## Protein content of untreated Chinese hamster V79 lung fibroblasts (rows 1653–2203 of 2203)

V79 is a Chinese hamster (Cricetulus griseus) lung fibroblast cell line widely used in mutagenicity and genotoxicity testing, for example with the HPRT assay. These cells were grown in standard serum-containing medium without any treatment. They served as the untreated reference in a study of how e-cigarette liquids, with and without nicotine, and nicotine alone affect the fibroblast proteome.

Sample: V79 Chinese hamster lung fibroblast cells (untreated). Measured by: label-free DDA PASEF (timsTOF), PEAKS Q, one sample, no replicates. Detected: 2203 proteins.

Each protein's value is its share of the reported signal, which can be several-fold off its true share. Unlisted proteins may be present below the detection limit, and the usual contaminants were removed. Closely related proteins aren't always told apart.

Symbol	Protein	Amount (ppm)
I79_003504	Protein MAK16 homolog	27
CgPICR_020739	Protein MAK16 homolog	27
I79_005538	Asparaginyl-tRNA synthetase cytoplasmic	27
CgPICR_019412		27
I79_012983	Bcl-2-like protein 13	27
I79_022052	Ribosomal RNA-processing protein 4	27
CgPICR_009313	28S ribosomal protein S11 mitochondrial	27
I79_004301	26S proteasome non-ATPase regulatory subunit 9	27
CgPICR_001174	Deoxynucleoside triphosphate triphosphohydrolase SAMHD1	27
I79_002615	Deoxynucleoside triphosphate triphosphohydrolase SAMHD1	27
CgPICR_005530	DNA-directed RNA polymerase II subunit RPB3	27
I79_011724	Tubulin gamma chain	27
CgPICR_016951		27
H671_1g1158	Armadillo repeat-containing protein 6 isoform 2	27
CgPICR_016158		27
METTL1	tRNA (guanine-N(7)-)-methyltransferase	26
H671_3g9967	Transcription factor jun-B	26
H671_xg20761	Protein FAM50A	26
CgPICR_020931	FAM50B	26
Rras2	Ras-related protein R-Ras2 isoform X2	26
I79_015660	U3 small nucleolar ribonucleoprotein protein IMP4	26
CgPICR_004336	IMP4	26
CgPICR_011806		26
CgPICR_011117	Histidine--tRNA ligase	26
H671_21713	ER membrane protein complex subunit 2	26
CgPICR_010702	ER membrane protein complex subunit 2	26
I79_007552	ER membrane protein complex subunit 2	26
H671_3g9520	N(2) N(2)-dimethylguanosine tRNA methyltransferase	26
I79_008355	tRNA (guanine(26)-N(2))-dimethyltransferase	26
H671_5g15092	Striatin-3	26
I79_005195	Striatin-3	26
CgPICR_018643		26
Wbp11	WW domain-binding protein 11	26
I79_005254	WW domain-binding protein 11	26
UBF1	UBF1 protein	26
H671_xg20700	Signal peptidase complex subunit 3-like protein	25
I79_015644	Signal peptidase complex subunit 3	25
I79_006863	Prostaglandin F2 receptor negative regulator	25
CgPICR_016845		25
I79_010783	DRB sensitivity-inducing factor large subunit	25
I79_009027	Septin-5	25
CgPICR_002255	Septin	25
I79_023463	Serine/threonine-protein phosphatase 2A activator	25
CgPICR_022945		25
CgPICR_023128		25
CgPICR_022394		25
I79_018311	Ribonuclease T2	25
CgPICR_011510		25
CgPICR_008529	Signal recognition particle subunit SRP72	25
H671_1g1062	Signal recognition particle subunit SRP72	25
I79_020184	Ribosomal RNA processing protein 1-like B	25
CgPICR_016024		25
CgPICR_003335		25
I79_001896	Protein KTI12-like	25
CgPICR_012697		25
H671_1g2307	Calumenin	25
I79_003123	Calumenin	25
CgPICR_009114	Calumenin	25
CgPICR_005741		25
H671_3g10298	Asparaginase-like protein 1	24
I79_007220	NudC domain-containing protein 2	24
Nudcd2	NudC domain-containing protein 2	24
CgPICR_016685	Ribosomal RNA-processing protein 43	24
H671_3g9641	WD repeat-containing protein 74	24
I79_002880	Protein kinase C and casein kinase II substrate protein 3	24
CgPICR_001741		24
CgPICR_016631	Dynein light chain	24
I79_007654	Retinoic acid-induced protein 3	24
CgPICR_008984	Ceramidase	24
IMPDH	Inosine-5'-monophosphate dehydrogenase	24
I79_015744	Annexin	24
I79_023780	ADP-ribosylation factor-binding protein GGA2	24
CgPICR_016147		24
H671_1g1165	Cohesin loading complex subunit SCC4 homolog	24
CgPICR_012844		24
I79_009069	Double-stranded RNA-binding protein Staufen-like 1	24
I79_020767	Mini-chromosome maintenance complex-binding protein	24
CgPICR_017619	Mini-chromosome maintenance complex-binding protein	24
H671_3g10023	Mini-chromosome maintenance complex-binding protein	24
CgPICR_001583	Vacuolar protein sorting-associated protein 18 homolog	24
CgPICR_016751	Ribose-phosphate diphosphokinase	24
I79_010038	Serine/threonine-protein kinase VRK1	24
CgPICR_018120		24
CgPICR_005909		24
I79_012660	Vasodilator-stimulated phosphoprotein	24
CgPICR_020968	VASP	24
H671_3g8826	RNA helicase	24
Nup58	Nucleoporin p58/p45	24
I79_010324	Malectin	23
H671_4g12040	Malectin-like protein	23
Mlec	Malectin	23
CgPICR_009088	Delta-aminolevulinic acid dehydratase	23
I79_010261	Delta-aminolevulinic acid dehydratase	23
H671_1g2054	U4/U6 small nuclear ribonucleoprotein Prp3-like protein	23
CgPICR_014441	Pre-mRNA-splicing factor 3	23
I79_004563	Pre-mRNA-splicing factor 3	23
I79_011831	Sister chromatid cohesion protein PDS5-like B	23
CgPICR_012234	Vacuolar protein sorting-associated protein 29	23
I79_008280	Protein kinase C alpha type	23
CgPICR_007090	Trafficking protein particle complex subunit	23
I79_005804	Enhanced at puberty protein 1	23
I79_011290	Elongator complex protein 6	23
gag	Gag polyprotein	23
CgPICR_001636	ER membrane protein complex subunit 4	23
I79_010437	ER membrane protein complex subunit 4	23
CgPICR_008448		23
I79_007131	UPF0474 protein C5orf41-like	23
CgPICR_010610	ERGIC1	23
CgPICR_004795		23
I79_024804	Nitric oxide synthase-interacting protein	23
CgPICR_019313	Nitric oxide synthase-interacting protein	23
I79_001726	Dual specificity mitogen-activated protein kinase kinase 3	23
CgPICR_003784		23
H671_1g2869	Condensin complex subunit 3-like protein	23
CgPICR_004371		23
I79_006720	Ras-related protein Rab-5A	23
H671_1g1924	Ras-related protein Rab-5A-like protein	23
CgPICR_015424		23
CgPICR_004413		23
Bst2	Bone marrow stromal antigen 2	22
H671_1g3972	Bone marrow stromal antigen 2	22
CgPICR_016213		22
I79_005783	SNW domain-containing protein 1	22
I79_002900	Nuclear pore complex protein Nup160	22
I79_018226	Tubulin-specific chaperone D	22
I79_021377	Ataxin-10	22
Rab5b	small monomeric GTPase	22
CgPICR_009172		22
PGY2	Multidrug resistance protein 2	22
ABCB1	ATP-dependent translocase ABCB1	22
CgPICR_012681	Acetyl-CoA C-myristoyltransferase	22
I79_001919	Acetyl-CoA C-myristoyltransferase	22
I79_015859	RNA helicase	22
CgPICR_009989	RNA helicase	22
CgPICR_006376		21
I79_002571	Prolactin regulatory element-binding protein	21
CgPICR_013331	RNA helicase	21
I79_011287	RNA helicase	21
H671_4g12677	Putative ATP-dependent RNA helicase DHX30	21
CgPICR_018688	DNA topoisomerase 2	21
TOP2A	DNA topoisomerase 2-alpha	21
CgPICR_012146	28S ribosomal protein S17	21
CgPICR_011885	Protein-L-isoaspartate O-methyltransferase	21
H671_2g5640	Protein-L-isoaspartate O-methyltransferase	21
MT-ATP8	ATP synthase F(0) complex subunit 8	21
ATP8	ATP synthase protein 8	21
CgPICR_016733	ACSL4	21
H671_1g3085	Ubiquitin carboxyl-terminal hydrolase	21
H671_1g2265	Nucleoporin Nup37	21
CgPICR_001448	DNA-directed RNA polymerase subunit beta	21
CgPICR_000522		21
I79_000996	Tetratricopeptide repeat protein 4	21
CgPICR_012657		21
I79_006773	Mitochondrial intermediate peptidase	21
I79_003120	RNA-binding protein 28	20
Rbm28	RNA-binding protein 28	20
I79_022184	39S ribosomal protein L1 mitochondrial	20
H671_3g11297	2 3-bisphosphoglycerate 3-phosphatase	20
CgPICR_006580		20
I79_000174	Disintegrin and metalloproteinase domain-containing protein 10	20
I79_003614	Ran-binding protein 9	20
Acaca	Acetyl-CoA carboxylase 1	20
I79_006999	Acetyl-CoA carboxylase 1	20
H671_7g18355	Tether containing UBX domain for GLUT4-like isoform 1	20
CgPICR_020310	Tripeptidyl aminopeptidase	20
CgPICR_014590	Cartilage-associated protein	20
I79_004459	NF-kappa-B inhibitor-like protein 2	20
I79_001184	Putative RNA-binding protein 16	20
CgPICR_011460		20
CgPICR_018557	2-oxoisovalerate dehydrogenase subunit alpha	20
H671_21031	2-oxoisovalerate dehydrogenase subunit alpha	20
I79_012098	AFG3-like protein 2	20
I79_019851	DnaJ-like subfamily A member 2	20
CgPICR_009985		20
CgPICR_001204	Endothelial protein C receptor	20
CgPICR_002848	IPO11	20
CgPICR_005297	Isopentenyl-diphosphate Delta-isomerase	20
I79_000033	Isopentenyl-diphosphate Delta-isomerase	20
I79_007244	18S rRNA (guanine-N(7))-methyltransferase	20
H671_4g13289	cAMP-dependent protein kinase type II-beta regulatory subunit-like protein	19
I79_022902	Pumilio domain-containing protein KIAA0020-like	19
CgPICR_016960	Signal transducer and activator of transcription	19
I79_011712	Signal transducer and activator of transcription	19
Frg1	Protein FRG1	19
H671_1g1281	Protein FRG1-like protein	19
I79_018935	Mannose-1-phosphate guanyltransferase alpha	19
H671_3g8686	Short/branched chain specific acyl-CoA dehydrogenase	19
H671_1g1035	Anaphase-promoting complex subunit 4	19
H671_4g13330	SUN domain-containing protein 1 isoform 1	19
I79_006187	Tetratricopeptide repeat protein 37	19
H671_4g12595	Neuropathy target esterase	19
CgPICR_000382	CYP20A1	19
I79_002996	Nucleolar protein 58	19
I79_010041	Transcription elongation regulator 1	19
CgPICR_017776		19
CgPICR_015096	NADH dehydrogenase [ubiquinone] 1 alpha subcomplex subunit 6	19
I79_003616	Nucleolar protein 7	19
Nol7	Nucleolar protein 7	19
I79_006420	Guanine nucleotide-binding protein-like 3-like protein	18
CgPICR_020208		18
H671_xg20642	Guanine nucleotide-binding protein-like 3-like protein	18
I79_002771	Elongator complex protein 5	18
CgPICR_002279	Kelch-like protein 22	18
H671_7g18579	39S ribosomal protein L45	18
CgPICR_014024		18
CgPICR_001013	Rab3 GTPase-activating protein catalytic subunit	18
CgPICR_015227		18
I79_004966	U3 small nucleolar RNA-associated protein 14-like A	18
ENOPH1	Enolase-phosphatase E1	18
CgPICR_018489	SUMO-activating enzyme subunit 2	18
CgPICR_016865	RNA helicase	18
CgPICR_019288	Glycogen [starch] synthase	18
Crkl	Crk-like protein	17
CgPICR_021131		17
CgPICR_021349	Protein SMG9	17
CgPICR_009690	Protein Ric-8A	17
I79_025076	Protein Ric-8A	17
CgPICR_012273	ATP-dependent RNA helicase DDX54	17
I79_019221	ATP-dependent RNA helicase DDX54	17
H671_4g12795	ATP-dependent RNA helicase DDX54	17
CgPICR_000313	Signal transducer and activator of transcription	17
CgPICR_019977		17
CgPICR_018240	O-GlcNAc transferase subunit p110	17
CgPICR_007070		17
H671_2g6477	Methionine--tRNA ligase	17
CgPICR_007755	Non-specific serine/threonine protein kinase	17
H671_3g9144	Ribonuclease P protein subunit like protein	17
CgPICR_006541		17
I79_013587	Cell division protein kinase 7	17
CgPICR_013629	Protein zwilch homolog	17
I79_006742	Protein zwilch homolog	17
Edf1	Endothelial differentiation-related factor 1	17
CgPICR_018903		17
CgPICR_017304	Solute carrier family 12 member 9	16
CgPICR_005054	Beta'-coat protein	16
CgPICR_004583	Alkylglycerone-phosphate synthase	16
H671_5g14808	LisH domain and HEAT repeat-containing protein	16
CgPICR_001501		16
H671_4g11737	Protein phosphatase 1F	16
CgPICR_002305		16
I79_009498	Protein phosphatase 1F	16
H671_8g19562	Actin gamma-enteric smooth muscle-like isoform 1	16
CgPICR_001473	Condensin complex subunit 2	16
I79_003490	Condensin complex subunit 2	16
CgPICR_009709		15
I79_020004	Long-chain-fatty-acid--CoA ligase 1	15
CgPICR_008946		15
H671_4g12321	Transmembrane emp24 domain-containing protein 1	15
CgPICR_019675		15
I79_005865	Transmembrane emp24 domain-containing protein 1	15
H671_3g8664	Splicing factor 45	15
I79_000012	Splicing factor 45	15
CgPICR_012292		15
I79_003729	Alpha-ketoglutarate-dependent dioxygenase FTO	15
H671_1g2906	Dihydropteridine reductase	15
CgPICR_004375	QDPR	15
I79_021114	Pre-mRNA-processing factor 6	15
Dok1	Docking protein 1	15
CgPICR_019147		15
CgPICR_019145		15
I79_018150	Complex I-23kD	15
H671_2g6881	28S ribosomal protein S30	15
CgPICR_015706	EEA1	15
I79_018911	Early endosome antigen 1	15
H671_xg20502	Protein-serine/threonine kinase	15
I79_012945	Protein-serine/threonine kinase	15
CgPICR_018815	Protein-serine/threonine kinase	15
CgPICR_002473		15
CgPICR_008127		15
H671_xg20330	SH3 domain-binding glutamic acid-rich-like protein	15
I79_017308	SH3 domain-binding glutamic acid-rich-like protein	15
CgPICR_014306	Synaptic functional regulator FMR1	15
CgPICR_006083	Elongin-C	15
CgPICR_005135		15
I79_006997	Elongin-C	15
LOC100771208	60S ribosome subunit biogenesis protein NIP7 pre-PUA domain-containing protein	15
I79_016682	60S ribosome subunit biogenesis protein NIP7 homolog	15
I79_007249	Transducin beta-like protein 2	14
H671_4g11612	Transducin beta-like protein 2 isoform 2	14
Tbl2	Transducin beta-like protein 2	14
CgPICR_000326	PGAP1	14
I79_006093	Protein LTV1 homolog	14
H671_7g18540	CDGSH iron-sulfur domain-containing protein 3	14
I79_005700	CDGSH iron sulfur domain-containing protein 3 mitochondrial	14
Eed	Polycomb protein EED	14
CgPICR_001110	DNA mismatch repair protein	14
I79_005641	DNA mismatch repair protein	14
CgPICR_019092	Septin	14
I79_007062	Caveolin	14
I79_005349	Serine/threonine-protein phosphatase 2A 56 kDa regulatory subunit	14
H671_4g11409	tRNA pseudouridine synthase A	14
Pus1	Pseudouridylate synthase 1 homolog	14
CgPICR_011811	BCLAF1	14
CgPICR_018441	Ribosome biogenesis regulatory protein	14
CgPICR_005607	Tumor necrosis factor receptor type 1-associated DEATH domain protein	14
H671_3g11288	Tumor necrosis factor receptor type 1-associated DEATH domain protein	14
H671_1g1973	Pre-mRNA-splicing factor 38B	14
WDR4	tRNA (guanine-N(7)-)-methyltransferase non-catalytic subunit WDR4	14
I79_011713	Signal transducer and activator of transcription	14
CgPICR_017307	Ribonuclease P protein subunit p20	14
H671_2g6296	Non-specific serine/threonine protein kinase	13
CgPICR_011537	Non-specific serine/threonine protein kinase	13
I79_006168	Non-specific serine/threonine protein kinase	13
I79_024229	WD repeat-containing protein 75	13
H671_2g7111	WD repeat-containing protein 75	13
CgPICR_000299		13
CgPICR_014304		13
I79_003354	DNA helicase	13
I79_007690	Cell division protein kinase 5	13
CgPICR_019795		13
I79_009353	Signal recognition particle receptor subunit alpha	13
CgPICR_005802		13
I79_005084	RNA helicase	13
CgPICR_016161	RNA helicase	13
H671_1g1155	Putative ATP-dependent RNA helicase DDX49	13
I79_007115	Elongator complex protein 2	13
CgPICR_011033	Elongator complex protein 2	13
Nedd8	Ubiquitin-like protein NEDD8	13
H671_8g19702	HECT-type E3 ubiquitin transferase	13
CgPICR_013667		13
FTSJ1	Putative tRNA (cytidine(32)/guanosine(34)-2'-O)-methyltransferase	13
CgPICR_013854	Ribose-5-phosphate isomerase	13
CgPICR_010618	Non-specific serine/threonine protein kinase	13
I79_007123	Non-specific serine/threonine protein kinase	13
CgPICR_001671		13
I79_003169	Reticulocalbin-1	13
CgPICR_001427	Vacuolar protein sorting-associated protein 16 homolog	13
CgPICR_011970		13
I79_003742	Sorbitol dehydrogenase	13
I79_004602	26S proteasome non-ATPase regulatory subunit 4	13
H671_1g1430	26S proteasome non-ATPase regulatory subunit 4	13
CgPICR_016434		13
CgPICR_014217	TATA box-binding protein-like 1	13
CgPICR_019891		13
I79_015398	Phosphoinositide phospholipase C	12
LOC100774417	Leukocyte receptor cluster (LRC) member 8	12
I79_019720	Leukocyte receptor cluster member 8-like	12
CgPICR_007714		12
I79_021771	NHL repeat-containing protein 2	12
H671_1g1210	Adenosylhomocysteinase	12
CgPICR_003982	Adenosylhomocysteinase	12
I79_023374	Adenosylhomocysteinase	12
CgPICR_005124	Malic enzyme	12
I79_015205	Cell division protein kinase 4	12
H671_1g1550	Cyclin-dependent kinase 4-like protein	12
CgPICR_002527		12
CgPICR_003531		12
CgPICR_014987	Sulfurtransferase	12
CgPICR_003975	Putative RNA-binding protein 15	12
H671_4g12864	Tyrosyl-tRNA synthetase	12
CgPICR_011628	Tyrosine--tRNA ligase	12
CgPICR_017781	Leucyl-tRNA synthetase	12
I79_016255	Cullin-4B	12
H671_7g18192	Protein transport protein Sec61 subunit gamma	12
H671_2g5635	Peptidyl-prolyl cis-trans isomerase	12
I79_004913	Peptidyl-prolyl cis-trans isomerase	12
CgPICR_005359	Selenide water dikinase	12
H671_3g9458	Selenide water dikinase	12
I79_007941	28S ribosomal protein S34 mitochondrial	11
CgPICR_010537		11
I79_003756	Microfibrillar-associated protein 1	11
CgPICR_001526		11
CgPICR_020612	Ribonuclease	11
H671_3g9965	Ribonuclease	11
I79_010663	DnaJ-like subfamily B member 12	11
CgPICR_001167	Tyrosine-protein kinase	11
CgPICR_019451	PPP4R2	11
CgPICR_009948	HEAT repeat-containing protein 1	11
I79_001564	Metastasis-associated protein MTA3	11
H671_4g13220	LIM domain-containing protein 1	11
CgPICR_014686		11
H671_xg20760	Rab GDP dissociation inhibitor	11
H671_1g1851	Protein transport protein Sec24B-like protein	11
CgPICR_004101		11
H671_4g12600	Syntaxin-binding protein 2	11
I79_000648	Oxysterol-binding protein	11
I79_017600	U4/U6.U5 tri-snRNP-associated protein 1	11
CgPICR_009513		11
I79_007521	RNA-binding protein 12	11
CgPICR_011031	RPRD1A	11
Def6	IRF4-binding protein	11
CgPICR_020015	RING-type E3 ubiquitin transferase	11
I79_008193	RING-type E3 ubiquitin transferase	11
H671_5g15174	E3 ubiquitin-protein ligase	11
CgPICR_013696	Mannose-6-phosphate isomerase	10
I79_013837	Cactin	10
CgPICR_013013	Cactin	10
CgPICR_015483	Torsin	10
I79_009380	PX domain-containing protein kinase-like protein	10
CgPICR_004912		10
H671_1g3075	PX domain-containing protein kinase-like protein	10
I79_024302	Perilipin	10
I79_011479	Muscleblind-like protein 1	10
I79_000387	Muscleblind-like protein 2	10
CgPICR_012037		10
CgPICR_011252	Sorting nexin-2	10
CgPICR_002263	Putative tRNA (Uracil-5-)-methyltransferase-like isoform 1	10
I79_011176	Brix domain-containing protein 2	10
H671_2g6297	Leucyl-cystinyl aminopeptidase	10
I79_004802	NADH-cytochrome b5 reductase	10
Scyl1	N-terminal kinase-like protein	10
I79_010178	Integrin alpha-V	10
H671_3g8864	CWF19-like protein 1	10
MAP2K1	Dual specificity mitogen-activated protein kinase kinase 1	10
I79_007497	Microtubule-associated proteins 1A/1B light chain 3A	9.9
I79_017766	UPF0468 protein C16orf80-like	9.5
CgPICR_005547		9.5
Cttnbp2nl	CTTNBP2 N-terminal like	9.5
CgPICR_018451		9.5
I79_010131	Guanylate kinase	9.5
CgPICR_003819		9.5
I79_005032	DDRGK domain-containing protein 1	9.5
CgPICR_001419	DDRGK domain-containing protein 1	9.5
H671_4g13175	Glycogen synthase kinase-3 beta	9.5
CgPICR_019260		9.4
CgPICR_009607		9.4
H671_1g2465	Protein Noxp20-like protein	9.4
I79_019435	Extended synaptotagmin-2	9.4
MAD1L1	Mitotic spindle assembly checkpoint protein MAD1	9.4
I79_013320	E3 ubiquitin-protein ligase	9.3
H671_1g1501	E3 ubiquitin-protein ligase	9.3
I79_011308	Ribosome biogenesis protein BMS1-like	9.2
CgPICR_011371		9.2
CgPICR_010489	3-phosphoinositide-dependent protein kinase 1	9.1
H671_7g18417	3-phosphoinositide-dependent protein kinase 1	9.1
CgPICR_003390		8.9
CgPICR_019665	Kelch-like ECH-associated protein 1	8.9
H671_4g12648	Kelch-like ECH-associated protein 1	8.9
I79_005877	Kelch-like ECH-associated protein 1	8.9
CgPICR_013671		8.7
CgPICR_019915	tRNA (adenine(58)-N(1))-methyltransferase catalytic subunit TRMT61A	8.6
H671_3g8966	Nucleobindin-2-like protein	8.6
H671_7g18352	Pyrroline-5-carboxylate reductase	8.3
CgPICR_011932	Pyrroline-5-carboxylate reductase	8.3
CgPICR_017646	STX4	8.3
H671_3g9904	Syntaxin-4-like protein	8.3
I79_019414	Syntaxin-4	8.3
CgPICR_000527	E3 ubiquitin-protein ligase TRIP12	8.3
I79_020008	E3 ubiquitin-protein ligase TRIP12	8.3
CgPICR_010593		8.2
I79_015309	Ankyrin repeat and zinc finger domain-containing protein 1	8.2
CgPICR_000479	ANKZF1	8.2
CgPICR_005351	Cell division cycle protein 123 homolog	8.2
H671_20985	Interferon regulatory factor 2-binding protein	7.9
I79_020262	Ephexin-1	7.9
CgPICR_010237	NIT1	7.8
H671_5g13753	Nitrilase-like 1	7.8
H671_1g1368	Ubiquitin carboxyl-terminal hydrolase	7.5
CgPICR_013769		7.5
I79_015800	Beta-hexosaminidase	7.5
CgPICR_019983	Tubulin beta chain	7.5
I79_013158	Putative pre-mRNA-splicing factor ATP-dependent RNA helicase DHX16	7.4
CgPICR_004588		7.3
I79_008461	3-hydroxyisobutyrate dehydrogenase	7.3
I79_023986	Nuclear fragile X mental retardation-interacting protein 2	7.2
I79_022113	Tubulin beta chain	7.1
Cul1	Cullin-1	7
I79_014333	Tripartite motif-containing protein 47	7
CgPICR_012036		7
CgPICR_000121	RPAP3	7
I79_024870	RNA polymerase II-associated protein 3	7
H671_2g5525	RNA polymerase II-associated protein 3	7
CgPICR_015870		6.9
I79_000237	Zinc finger CCCH domain-containing protein 18	6.9
I79_019613	Dynactin subunit 1	6.8
Cnpy3	Protein canopy homolog 3	6.8
CgPICR_021102	Pre-mRNA-processing factor 31	6.8
CgPICR_013949	PTPN2	6.7
I79_017750	Plexin-B2	6.7
CgPICR_000062		6.7
I79_023832	Leucine-rich repeat flightless-interacting protein 1	6.7
CgPICR_000589		6.7
I79_024205	Long-chain-fatty-acid--CoA ligase 3	6.7
H671_4g11820	WD repeat-containing protein 82	6.6
H671_5g14782	Heat shock-related protein 2	6.4
H671_1g3896	Calcium-binding protein like protein	6.4
CgPICR_001577		6.4
I79_003830	Calcium-binding protein p22	6.4
I79_009371	Calcium-binding protein p22	6.4
I79_002626	Beta-catenin-like protein 1	6.3
H671_1g1482	Transcriptional repressor beta isoform 1	6.3
Vps26b	VPS26 retromer complex component B	6.2
H671_5g14832	Aspartyl-tRNA synthetase	6
I79_008723	Leucine-rich repeat-containing protein 16A	5.9
CgPICR_015691		5.8
CgPICR_000603	NADH dehydrogenase [ubiquinone] 1 alpha subcomplex subunit 10 mitochondrial	5.8
H671_1g1915	2-hydroxyacyl-CoA lyase 1	5.5
CgPICR_014586		5.4
I79_003861	CLIP-associating protein 1	5.4
KIF2C	Kinesin-like protein KIF2C	5.3
CgPICR_006115	Ubiquitinyl hydrolase 1	5.2
H671_4g12678	Microtubule-associated protein	5.1
I79_011286	Microtubule-associated protein	5.1
I79_004169	Trans-2-enoyl-CoA reductase mitochondrial	5.1
H671_2g5996	Carbonic anhydrase	5
CgPICR_018911	Calcium uniporter protein	4.9
I79_010661	Calcium uniporter protein	4.9
I79_019497	Sorting nexin-12	4.8
H671_xg20518	Sorting nexin-12-like protein	4.8
CgPICR_015467		4.5
CgPICR_017801	Glucosamine-6-phosphate isomerase	4.5
I79_008999	Glucosamine-6-phosphate isomerase	4.5
CgPICR_016942	ESCRT-II complex subunit VPS25	4.4
I79_011730	ESCRT-II complex subunit VPS25	4.4
I79_009270	Splicing factor 3A subunit 2	4.3
CgPICR_013043	Anti-Muellerian hormone	4.3
CgPICR_008141	MICOS complex subunit	4.2
I79_021880	MICOS complex subunit	4.2
I79_014827	Prefoldin subunit 5	4.2
CgPICR_018080		4
H671_3g8929	Translin-associated protein X-like protein	4
I79_007179	Neurochondrin	3.9
CgPICR_007104	Neurochondrin	3.9
CgPICR_003446		3.7
ilk	59 kDa serine/threonine-protein kinase	3.7
CgPICR_010882	AMP deaminase	3.7
H671_2g5570	Anoctamin	3.6
H671_xg20119	O-GlcNAc transferase subunit p110	3.5
CgPICR_010034	Structural maintenance of chromosomes protein	3.5
CgPICR_011592	WASH complex subunit 5	3.5
CgPICR_007705	FAM160B1	3.4
I79_024257	UPF0518 protein FAM160B1	3.4
CgPICR_007717		3
I79_024625	Caspase-7	3
H671_3g11303	FERM domain-containing protein 4A isoform 1	2.9
CgPICR_005362		2.9
I79_001808	FERM domain-containing protein 4A	2.9
H671_3g9846	cAMP-dependent protein kinase	2.7
CgPICR_020577	cAMP-dependent protein kinase	2.7
I79_008384	cAMP-dependent protein kinase	2.7
PRKACA	cAMP-dependent protein kinase catalytic subunit alpha	2.7
CgPICR_004418	Alpha-mannosidase	2.6
I79_002054	Alpha-mannosidase	2.6
CgPICR_021540	STRN4	2.5
I79_018851	Striatin-4	2.5
H671_5g13885	Cytoplasmic dynein 1 heavy chain 1-like protein	2.5
I79_004663	Cytoplasmic dynein 1 heavy chain 1	2.5
I79_000125	RNA polymerase-associated protein LEO1	2.1
CgPICR_009377		2.1
H671_7g18653	Heme oxygenase (biliverdin-producing)	2
I79_013693	Heme oxygenase	2
CgPICR_017519	Heme oxygenase	2
CgPICR_014920		1.4
PLEC	Plectin	1.4
I79_015376	Plectin	1.4
CgPICR_003482	Transcription elongation factor spt6	1.3
CgPICR_013229	60S ribosomal protein L29	0.89
I79_020377	60S ribosomal protein L29	0.89
H671_4g12093	60S ribosomal protein L29	0.89
CgPICR_003332	60S ribosomal protein L29	0.89
I79_003962	60S ribosomal protein L29	0.89